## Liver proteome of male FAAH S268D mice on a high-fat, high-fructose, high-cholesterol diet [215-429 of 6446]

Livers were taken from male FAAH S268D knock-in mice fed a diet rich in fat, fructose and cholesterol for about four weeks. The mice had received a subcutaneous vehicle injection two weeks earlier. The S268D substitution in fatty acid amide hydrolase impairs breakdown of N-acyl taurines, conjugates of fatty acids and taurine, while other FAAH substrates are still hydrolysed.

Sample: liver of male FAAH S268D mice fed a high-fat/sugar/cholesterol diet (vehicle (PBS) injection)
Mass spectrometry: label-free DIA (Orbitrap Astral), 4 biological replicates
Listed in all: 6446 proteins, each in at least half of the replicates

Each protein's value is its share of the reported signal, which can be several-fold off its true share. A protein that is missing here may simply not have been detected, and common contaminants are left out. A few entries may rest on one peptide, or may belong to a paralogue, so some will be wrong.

Atp5mf: 0.087%; Etfdh: 0.087%; Aldh8a1: 0.087%; Rps27a: 0.087%; Acads: 0.086%; Cox6b1: 0.084%; Rpl6: 0.084%; Vim: 0.082%; Uqcrc2: 0.082%; Ak2: 0.082%; Sdha: 0.081%; Acadl: 0.081%; Shmt1: 0.081%; Slc25a4: 0.08%; Gstt1: 0.08%; Acsl5: 0.08%; Serpina1d: 0.08%; Slc25a13: 0.079%; Shmt2: 0.079%; Mup20: 0.079%; Psap: 0.079%; Ywhaz: 0.079%.
Tkt: 0.079%; Rps14: 0.079%; Acsf2: 0.078%; Urah: 0.078%; Rps19: 0.078%; Ak3: 0.078%; Ppib: 0.077%; Pbld1: 0.077%; Rpl13: 0.076%; Mthfd1: 0.076%; Pgm1: 0.076%; Oat: 0.076%; Rplp0: 0.075%; Ces2a: 0.075%; Ttr: 0.074%; Qprt: 0.074%; Acadvl: 0.073%; Fh: 0.073%; Uba1: 0.072%; Rps20: 0.072%; Selenbp1: 0.072%; Sec14l2: 0.071%.
Hmgcl: 0.071%; Atp5mg: 0.07%; Cyp2a12: 0.07%; Ugt1a9: 0.07%; Por: 0.07%; Vcp: 0.07%; Vdac1: 0.07%; Msra: 0.069%; Phb2: 0.069%; Pcbp1: 0.069%; Rps18: 0.069%; Cth: 0.069%; Rpl7a: 0.068%; Rpl23a: 0.068%; Serpina3k: 0.068%; Ephx1: 0.068%; Glyat: 0.068%; Dhrs4: 0.068%; Aadac: 0.067%; Rps4l: 0.067%; Cs: 0.067%; Gatd3: 0.066%.
Cyc1: 0.066%; Bdh1: 0.066%; Acat3: 0.065%; Ugt2b1: 0.065%; Hoga1: 0.064%; Rack1: 0.064%; Cpt2: 0.064%; Agxt2: 0.064%; Akr7a2: 0.064%; Spr: 0.063%; Mttp: 0.063%; Hgd: 0.063%; Maob: 0.063%; Ester hydrolase C11orf54 homolog (Q91V76): 0.063%; Nit2: 0.063%; Tufm: 0.063%; Rpl23: 0.062%; Pgam1: 0.062%; Calm1/Calm2/Calm3: 0.062%; Psme1: 0.062%; Tf: 0.062%; Ivd: 0.062%.
Prdx3: 0.061%; Ces2c: 0.061%; Tmt1b: 0.061%; Tuba4a: 0.061%; Prdx2: 0.06%; Cyp2f2: 0.06%; Ank3: 0.06%; Rps3a: 0.06%; Hint2: 0.059%; Rps2: 0.059%; Gatad1: 0.058%; Dld: 0.058%; Rps9: 0.058%; Sult2a8: 0.058%; Chp1: 0.058%; Dbt: 0.058%; Comt: 0.057%; Uqcrb: 0.057%; Rpl14: 0.057%; Mettl26: 0.057%; Apoa2: 0.057%; Pcca: 0.057%.
Cbr1: 0.056%; Ugdh: 0.056%; Rpl27: 0.056%; Galm: 0.056%; Pecr: 0.056%; Idh2: 0.056%; Tpm3: 0.056%; Blvrb: 0.056%; Rps3: 0.056%; Cyp2c50: 0.055%; Aifm1: 0.055%; Suox: 0.055%; Cox7a2: 0.055%; Rpl31: 0.055%; Rpl27a: 0.055%; Rps5: 0.054%; Ctsd: 0.054%; Hal: 0.054%; Cyp2d26: 0.054%; Pdia4: 0.054%; Dlst: 0.054%; Aco1: 0.054%.
Ech1: 0.053%; Cltc: 0.053%; Ethe1: 0.053%; Rps6: 0.053%; Snd1: 0.053%; Dst: 0.052%; Cyp2c37: 0.052%; Eftud2: 0.052%; Anxa5: 0.052%; Cryz: 0.052%; Rpn1: 0.051%; Gpi: 0.051%; Ugt2b36: 0.051%; Dpys: 0.05%; Ces3b: 0.05%; Eef1d: 0.05%; Atp1a1: 0.05%; Hsd17b13: 0.05%; Lamp2: 0.049%; Rdx: 0.049%; Actg1: 0.049%; Lrrc59: 0.049%.
Ces1: 0.049%; Mup3: 0.049%; Sds: 0.049%; Sucla2: 0.049%; Eef1b: 0.048%; Slc25a20: 0.048%; Hnrnpk: 0.048%; Gsto1: 0.048%; Rpl22: 0.048%; Slc27a5: 0.048%; Cbs: 0.048%; Rpl4: 0.048%; Cyp27a1: 0.048%; Hacl1: 0.048%; Lgals9: 0.048%; Gstk1: 0.048%; Ca2: 0.048%; Pgrmc2: 0.048%; Psma7: 0.048%; Sephs2: 0.048%; Aspdh: 0.048%; Psma1: 0.047%.
Gstm3: 0.047%; Akr1c12: 0.047%; Rpl11: 0.047%; Pabpc1: 0.047%; Kmo: 0.047%; Psmc4: 0.047%; Rrbp1: 0.046%; Rpl17: 0.046%; Hsp90aa1: 0.046%; Rpl8: 0.046%; Ddost: 0.046%; Rps12: 0.046%; Atox1: 0.046%; Ctsb: 0.045%; Pzp: 0.045%; Uqcrq: 0.045%; Anxa6: 0.045%; Dhrs1: 0.045%; Acaa1a: 0.045%; Hmgb1: 0.045%; Lman1: 0.044%; Ldhd: 0.044%.
Tpm3-rs7: 0.044%; Rpl9: 0.044%; Pkm: 0.044%; Rpl5: 0.044%; Pck1: 0.044%; Rps15a: 0.044%; Eef1g: 0.043%; Rps27l: 0.043%; Hsd11b1: 0.043%; Cisd1: 0.043%; Rps11: 0.043%; Atp5mk: 0.043%; Mtatp8: 0.043%; Rpl7: 0.043%; Rps21: 0.042%; Rps28: 0.042%; Pccb: 0.042%.